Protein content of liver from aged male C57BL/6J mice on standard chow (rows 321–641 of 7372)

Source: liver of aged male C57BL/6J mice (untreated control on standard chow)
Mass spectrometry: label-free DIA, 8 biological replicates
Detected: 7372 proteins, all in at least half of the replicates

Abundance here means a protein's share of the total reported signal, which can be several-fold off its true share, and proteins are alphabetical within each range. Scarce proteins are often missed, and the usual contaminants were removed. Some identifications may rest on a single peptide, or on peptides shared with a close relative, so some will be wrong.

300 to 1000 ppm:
Aass – Alpha-aminoadipic semialdehyde synthase, mitochondrial
Abat – 4-aminobutyrate aminotransferase, mitochondrial
Abcd3 – ATP-binding cassette sub-family D member 3
Acadvl – Very long-chain specific acyl-CoA dehydrogenase, mitochondrial
Acly – ATP-citrate synthase
Aco1 – Cytoplasmic aconitate hydratase
Acox2 – Peroxisomal acyl-coenzyme A oxidase 2
Acsl5 – Long-chain-fatty-acid--CoA ligase 5
Actn4/Actn1 – Alpha-actinin-4
Actr3 – Actin-related protein 3
Afg2a – ATPase family gene 2 protein homolog A
Agxt2 – Alanine--glyoxylate aminotransferase 2, mitochondrial
Akr1c13 – Aldo-keto reductase family 1 member C13
Akr1e2 – 1,5-anhydro-D-fructose reductase
Akr7a2 – Aflatoxin B1 aldehyde reductase member 2
Alad – Delta-aminolevulinic acid dehydratase
Aldh1b1 – Aldehyde dehydrogenase X, mitochondrial
Aldoa – Fructose-bisphosphate aldolase A
Amacr – Alpha-methylacyl-CoA racemase
Amdhd1 – Probable imidazolonepropionase
Anxa5 – Annexin A5
Aox3 – Aldehyde oxidase 3
Arf2 – ADP-ribosylation factor 2
Arhgdia – Rho GDP-dissociation inhibitor 1
Asb6 – Ankyrin repeat and SOCS box protein 6
Aspdh – Aspartate dehydrogenase domain-containing protein
Atp1a1 – Sodium/potassium-transporting ATPase subunit alpha-1
Atp1a2/Atp1a1 – Sodium/potassium-transporting ATPase subunit alpha-2
Atp1b1 – Sodium/potassium-transporting ATPase subunit beta-1
Atp5mk – ATP synthase F(0) complex subunit k, mitochondrial
Blvrb – Flavin reductase (NADPH)
Bphl – Serine hydrolase BPHL
Capzb – F-actin-capping protein subunit beta
Cbr1 – Carbonyl reductase [NADPH] 1
Cbs – Cystathionine beta-synthase
Cct8 – T-complex protein 1 subunit theta
Ces3b – Carboxylesterase 3B
Cisd1 – CDGSH iron-sulfur domain-containing protein 1
Cltc – Clathrin heavy chain 1
Cmpk1 – UMP-CMP kinase
Cox6b1 – Cytochrome c oxidase subunit 6B1
Cox6c – Cytochrome c oxidase subunit 6C
Cpt2 – Carnitine O-palmitoyltransferase 2, mitochondrial
Cryz – Quinone oxidoreductase
Cyc1 – Cytochrome c1, heme protein, mitochondrial
Cyp1a2 – Cytochrome P450 1A2
Cyp2c37/Cyp2c29/Cyp2c54/… – Cytochrome P450 2C37
Cyp2c50 – Cytochrome P450 2C50
Cyp2c54/Cyp2c70/Cyp2c50 – Cytochrome P450 2C54
Cyp2c70 – Cytochrome P450 2C70
Dad1 – Dolichyl-diphosphooligosaccharide--protein glycosyltransferase subunit DAD1
Dbt – Lipoamide acyltransferase component of branched-chain alpha-keto acid dehydrogenase complex, mitochondrial
Dcxr – L-xylulose reductase
Decr2 – Peroxisomal 2,4-dienoyl-CoA reductase [(3E)-enoyl-CoA-producing]
Dhdh – Trans-1,2-dihydrobenzene-1,2-diol dehydrogenase
Dhrs1 – Dehydrogenase/reductase SDR family member 1
Dhrs4 – Dehydrogenase/reductase SDR family member 4
Dlat – Dihydrolipoyllysine-residue acetyltransferase component of pyruvate dehydrogenase complex, mitochondrial
Dld – Dihydrolipoyl dehydrogenase, mitochondrial
Dlst – Dihydrolipoyllysine-residue succinyltransferase component of 2-oxoglutarate dehydrogenase complex, mitochondrial
Dpyd – Dihydropyrimidine dehydrogenase [NADP(+)]
Dstn – Destrin
Ebp – 3-beta-hydroxysteroid-Delta(8),Delta(7)-isomerase
Echdc2 – Enoyl-CoA hydratase domain-containing protein 2, mitochondrial
Echdc3 – Enoyl-CoA hydratase domain-containing protein 3, mitochondrial
Eef1b – Elongation factor 1-beta
Eef1d – Elongation factor 1-delta
Eef1g – Elongation factor 1-gamma
Eif4a1 – Eukaryotic initiation factor 4A-I
Eif4a2/Eif4a1 – Eukaryotic initiation factor 4A-II
Ezr/Msn/Rdx – Ezrin
Fkbp2 – Peptidyl-prolyl cis-trans isomerase FKBP2
Fmo1 – Flavin-containing monooxygenase 1
Ganab – Neutral alpha-glucosidase AB
Gatd3 – Glutamine amidotransferase-like class 1 domain-containing protein 3, mitochondrial
Gbe1 – 1,4-alpha-glucan-branching enzyme
Gdi1/Gdi2 – Rab GDP dissociation inhibitor alpha
Gdi2 – Rab GDP dissociation inhibitor beta
Gfap/Krt4/Krt8/… – Glial fibrillary acidic protein
Gm4952/Glyat – Glycine N-acyltransferase-like protein
Gpi – Glucose-6-phosphate isomerase
Gpt – Alanine aminotransferase 1
Gpt2/Gpt – Alanine aminotransferase 2
Gstm3 – Glutathione S-transferase Mu 3
Gstt1 – Glutathione S-transferase theta-1
Gstt2 – Glutathione S-transferase theta-2
Gstt3 – Glutathione S-transferase theta-3
Gulo – L-gulonolactone oxidase
H1-0 – Histone H1.0
H2az1/H2az2 – Histone H2A.Z
Hacl1 – 2-hydroxyacyl-CoA lyase 1
Hagh – Hydroxyacylglutathione hydrolase, mitochondrial
Hal – Histidine ammonia-lyase
Hmgcl – Hydroxymethylglutaryl-CoA lyase, mitochondrial
Hnrnpa3 – Heterogeneous nuclear ribonucleoprotein A3
Hnrnpu – Heterogeneous nuclear ribonucleoprotein U
Hsd17b12 – Very-long-chain 3-oxoacyl-CoA reductase
Idh2 – Isocitrate dehydrogenase [NADP], mitochondrial
Ighg2b – Immunoglobulin heavy constant gamma 2B
Immt – MICOS complex subunit Mic60
Isoc2a – Isochorismatase domain-containing protein 2A
Ivd – Isovaleryl-CoA dehydrogenase, mitochondrial
Keg1 – Glycine N-acyltransferase-like protein Keg1
Kmo – Kynurenine 3-monooxygenase
Kyat3 – Kynurenine--oxoglutarate transaminase 3
Lactb2 – Endoribonuclease LACTB2
Lcp1/Pls3 – Plastin-2
Lgals9 – Galectin-9
Lrrc59 – Leucine-rich repeat-containing protein 59
Lypla1 – Acyl-protein thioesterase 1
Map3k19 – Mitogen-activated protein kinase kinase kinase 19
Mccc1 – Methylcrotonoyl-CoA carboxylase subunit alpha, mitochondrial
Mettl26 – Methyltransferase-like 26
Msra – Mitochondrial peptide methionine sulfoxide reductase
Mtarc1 – Mitochondrial amidoxime-reducing component 1
Mtch2 – Mitochondrial carrier homolog 2
Mttp – Microsomal triglyceride transfer protein large subunit
Mup1/Mup2 – Major urinary protein 1
Myh9 – Myosin-9
Myl12b/Myl9 – Myosin regulatory light chain 12B
Myl6/Myl6b – Myosin light polypeptide 6
Naca – Nascent polypeptide-associated complex subunit alpha, muscle-specific form
Nat8f1 – N-acetyltransferase 8F1
Ndufa7 – NADH dehydrogenase [ubiquinone] 1 alpha subcomplex subunit 7
Ndufs1 – NADH-ubiquinone oxidoreductase 75 kDa subunit, mitochondrial
Ndufs3 – NADH dehydrogenase [ubiquinone] iron-sulfur protein 3, mitochondrial
Ndufv2 – NADH dehydrogenase [ubiquinone] flavoprotein 2, mitochondrial
Nherf1 – Na(+)/H(+) exchange regulatory cofactor NHE-RF1
Nqo2 – Ribosyldihydronicotinamide dehydrogenase [quinone]
Nudt7 – Peroxisomal coenzyme A diphosphatase NUDT7
Nup85 – Nuclear pore complex protein Nup85
Pbld1 – Phenazine biosynthesis-like domain-containing protein 1
Pcbp1 – Poly(rC)-binding protein 1
Pck1 – Phosphoenolpyruvate carboxykinase, cytosolic [GTP]
Pcyt2 – Ethanolamine-phosphate cytidylyltransferase
Pdha1 – Pyruvate dehydrogenase E1 component subunit alpha, somatic form, mitochondrial
Pdhb – Pyruvate dehydrogenase E1 component subunit beta, mitochondrial
Pecr – Peroxisomal trans-2-enoyl-CoA reductase
Phb1 – Prohibitin 1
Phb2 – Prohibitin-2
Pnp – Purine nucleoside phosphorylase
Pon1 – Serum paraoxonase/arylesterase 1
Prdx2 – Peroxiredoxin-2
Psma6 – Proteasome subunit alpha type-6
Psma7 – Proteasome subunit alpha type-7
Psmb1 – Proteasome subunit beta type-1
Ptms – Parathymosin
Pzp – Pregnancy zone protein
Q91V76 – Ester hydrolase C11orf54 homolog
Qprt – Nicotinate-nucleotide pyrophosphorylase [carboxylating]
Rab1a – Ras-related protein Rab-1A
Rab8a/Rab10/Rab8b/… – Ras-related protein Rab-8A
Ran – GTP-binding nuclear protein Ran
Rdh16/Rdh7 – Retinol dehydrogenase 16
Rpl10 – Large ribosomal subunit protein uL16
Rpl10a – Large ribosomal subunit protein uL1
Rpl14 – Large ribosomal subunit protein eL14
Rpl15 – Large ribosomal subunit protein eL15
Rpl17 – Large ribosomal subunit protein uL22
Rpl23 – Large ribosomal subunit protein uL14
Rpl23a – Large ribosomal subunit protein uL23
Rpl24 – Large ribosomal subunit protein eL24
Rpl26 – Large ribosomal subunit protein uL24
Rpl27 – Large ribosomal subunit protein eL27
Rpl28 – Large ribosomal subunit protein eL28
Rpl3 – Large ribosomal subunit protein uL3
Rpl30 – Large ribosomal subunit protein eL30
Rpl31 – Large ribosomal subunit protein eL31
Rpl32 – Large ribosomal subunit protein eL32
Rpl34 – Large ribosomal subunit protein eL34
Rpl36 – Large ribosomal subunit protein eL36
Rpl5 – Large ribosomal subunit protein uL18
Rplp0 – Large ribosomal subunit protein uL10
Rpn1 – Dolichyl-diphosphooligosaccharide--protein glycosyltransferase subunit 1
Rpn2 – Dolichyl-diphosphooligosaccharide--protein glycosyltransferase subunit 2
Rps11 – Small ribosomal subunit protein uS17
Rps15a – Small ribosomal subunit protein uS8
Rps16 – Small ribosomal subunit protein uS9
Rps2 – Small ribosomal subunit protein uS5
Rps20 – Small ribosomal subunit protein uS10
Rps21 – Small ribosomal subunit protein eS21
Rps25 – Small ribosomal subunit protein eS25
Rps26 – Small ribosomal subunit protein eS26
Rps27l – Small ribosomal subunit protein eS27-like
Rps3a – Small ribosomal subunit protein eS1
Rps4x – Small ribosomal subunit protein eS4
Rps5 – Small ribosomal subunit protein uS7
Rps7 – Small ribosomal subunit protein eS7
Rrbp1 – Ribosome-binding protein 1
Sar1a/Sar1b – Small COPII coat GTPase SAR1A
Sar1b – Small COPII coat GTPase SAR1B
Sds – L-serine dehydratase/L-threonine deaminase
Sec14l4 – SEC14-like protein 4
Sec61b – Protein transport protein Sec61 subunit beta
Sephs2 – Selenide, water dikinase 2
Serpina1d – Alpha-1-antitrypsin 1-4
Serpina3k/Serpina3m/Serpina3n – Serine protease inhibitor A3K
Sfn/Ywhag/Ywhae/… – 14-3-3 protein sigma
Sfxn1 – Sideroflexin-1
Shmt1 – Serine hydroxymethyltransferase, cytosolic
Shmt2 – Serine hydroxymethyltransferase, mitochondrial
Slc10a1 – Hepatic sodium/bile acid cotransporter
Slc25a12/Slc25a13 – Electrogenic aspartate/glutamate antiporter SLC25A12, mitochondrial
Slc25a13 – Electrogenic aspartate/glutamate antiporter SLC25A13, mitochondrial
Slc25a20 – Mitochondrial carnitine/acylcarnitine carrier protein
Snd1 – Staphylococcal nuclease domain-containing protein 1
Spr – Sepiapterin reductase
Stt3a – Dolichyl-diphosphooligosaccharide--protein glycosyltransferase subunit STT3A
Sucla2 – Succinate--CoA ligase [ADP-forming] subunit beta, mitochondrial
Sult1a1 – Sulfotransferase 1A1
Suox – Sulfite oxidase, mitochondrial
Taldo1 – Transaldolase
Tecr – Very-long-chain enoyl-CoA reductase
Tmem14c – Transmembrane protein 14C
Tmem205 – Transmembrane protein 205
Tnnc2 – Troponin C, skeletal muscle
Tpm3/Tpm1/Tpm2 – Tropomyosin alpha-3 chain
Ttc36 – Tetratricopeptide repeat protein 36
Ttr – Transthyretin
Tubb2a/Tubb2b – Tubulin beta-2A chain
Tubb5 – Tubulin beta-5 chain
Tufm – Elongation factor Tu, mitochondrial
Uba1 – Ubiquitin-like modifier-activating enzyme 1
Ugdh – UDP-glucose 6-dehydrogenase
Ugt2a3 – UDP-glucuronosyltransferase 2A3
Uqcrb – Cytochrome b-c1 complex subunit 7
Uqcrfs1 – Cytochrome b-c1 complex subunit Rieske, mitochondrial
Vdac3 – Non-selective voltage-gated ion channel VDAC3
Vim – Vimentin

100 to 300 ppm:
Acad11 – Acyl-CoA dehydrogenase family member 11
Acot1/Acot4/Acot3/… – Acyl-coenzyme A thioesterase 1
Acot13 – Acyl-coenzyme A thioesterase 13
Acsl6 – Long-chain-fatty-acid--CoA ligase 6
Actr2 – Actin-related protein 2
Aldoc/Aldoa/Aldob – Fructose-bisphosphate aldolase C
Anxa6 – Annexin A6
Arpc4 – Actin-related protein 2/3 complex subunit 4
Asgr1 – Asialoglycoprotein receptor 1
Atox1 – Copper transport protein ATOX1
Baat – Bile acid-CoA:amino acid N-acyltransferase
C1qbp – Complement component 1 Q subcomponent-binding protein, mitochondrial
C3 – Complement C3
Calm1/Calm2/Calm3 – Calmodulin-1
Chdh – Choline dehydrogenase, mitochondrial
Cmbl – Carboxymethylenebutenolidase homolog
Coasy – Bifunctional coenzyme A synthase
Cox7b – Cytochrome c oxidase subunit 7B, mitochondrial
Ctsz – Cathepsin Z
Cyp2a5 – Cytochrome P450 2A5
Cyp2c40 – Cytochrome P450 2C40
Cyp4a12a – Cytochrome P450 4A12A
Ddost – Dolichyl-diphosphooligosaccharide--protein glycosyltransferase 48 kDa subunit
Ech1 – Delta(3,5)-Delta(2,4)-dienoyl-CoA isomerase, mitochondrial
Eif4b – Eukaryotic translation initiation factor 4B
Fabp5 – Fatty acid-binding protein 5
Fdps – Farnesyl pyrophosphate synthase
Fdx1 – Adrenodoxin, mitochondrial
Fga – Fibrinogen alpha chain
Fxyd1 – Phospholemman
Gclc – Glutamate--cysteine ligase catalytic subunit
Gk – Glycerol kinase
Gstm2/Gstm3 – Glutathione S-transferase Mu 2
Hnrnpd – Heterogeneous nuclear ribonucleoprotein D0
Hpx – Hemopexin
Hsd17b8 – (3R)-3-hydroxyacyl-CoA dehydrogenase
Hsd3b5 – NADPH-dependent 3-keto-steroid reductase Hsd3b5
Hyou1 – Hypoxia up-regulated protein 1
Iah1 – Isoamyl acetate-hydrolyzing esterase 1 homolog
Igkc – Immunoglobulin kappa constant
Iqgap2 – Ras GTPase-activating-like protein IQGAP2
Kynu – Kynureninase
Lasp1 – LIM and SH3 domain protein 1
Ldhd – Probable D-lactate dehydrogenase, mitochondrial
Lman1 – Protein ERGIC-53
Macroh2a2/Macroh2a1 – Core histone macro-H2A.2
Mpc1 – Mitochondrial pyruvate carrier 1
Mpst – 3-mercaptopyruvate sulfurtransferase
Mug1/Mug2 – Murinoglobulin-1
Nat8f2 – N-acetyltransferase family 8 member 2
Ndufa10 – NADH dehydrogenase [ubiquinone] 1 alpha subcomplex subunit 10, mitochondrial
Ndufa12 – NADH dehydrogenase [ubiquinone] 1 alpha subcomplex subunit 12
Ndufa13 – NADH dehydrogenase [ubiquinone] 1 alpha subcomplex subunit 13
Ndufb10 – NADH dehydrogenase [ubiquinone] 1 beta subcomplex subunit 10
Ndufb5 – NADH dehydrogenase [ubiquinone] 1 beta subcomplex subunit 5, mitochondrial
Ndufs2 – NADH dehydrogenase [ubiquinone] iron-sulfur protein 2, mitochondrial
Ndufs8 – NADH dehydrogenase [ubiquinone] iron-sulfur protein 8, mitochondrial
Pcca – Propionyl-CoA carboxylase alpha chain, mitochondrial
Pccb – Propionyl-CoA carboxylase beta chain, mitochondrial
Pdia5 – Protein disulfide-isomerase A5
Pgam2/Pgam1 – Phosphoglycerate mutase 2
Pls3 – Plastin-3
Pmpcb/Uqcrc1 – Mitochondrial-processing peptidase subunit beta
Psma1 – Proteasome subunit alpha type-1
Psmb6 – Proteasome subunit beta type-6
Rac1 – Ras-related C3 botulinum toxin substrate 1
Rpl18a – Large ribosomal subunit protein eL20
Rpl35 – Large ribosomal subunit protein uL29
Rpl35a – Large ribosomal subunit protein eL33
Rpl36a – Large ribosomal subunit protein eL42
Rpl9 – Large ribosomal subunit protein uL6
Rps12 – Small ribosomal subunit protein eS12
Rps15 – Small ribosomal subunit protein uS19
Rps17 – Small ribosomal subunit protein eS17
Rps24 – Small ribosomal subunit protein eS24
Rps27/Rps27l – Small ribosomal subunit protein eS27
Sec61a1 – Protein transport protein Sec61 subunit alpha isoform 1
Skp1 – S-phase kinase-associated protein 1
Slc25a1 – Tricarboxylate transport protein, mitochondrial
Slc25a10 – Mitochondrial dicarboxylate carrier
Slc25a15 – Mitochondrial ornithine transporter 1
Slc2a2 – Solute carrier family 2, facilitated glucose transporter member 2
Slc38a3 – Sodium-coupled neutral amino acid transporter 3
Sqor – Sulfide:quinone oxidoreductase, mitochondrial
Ssr1 – Translocon-associated protein subunit alpha
Ssr4 – Translocon-associated protein subunit delta
St13 – Hsc70-interacting protein
Sult1d1 – Sulfotransferase 1 family member D1
Tars1 – Threonine--tRNA ligase 1, cytoplasmic
Uqcrq – Cytochrome b-c1 complex subunit 8
Vdac2 – Non-selective voltage-gated ion channel VDAC2
Ywhaq – 14-3-3 protein theta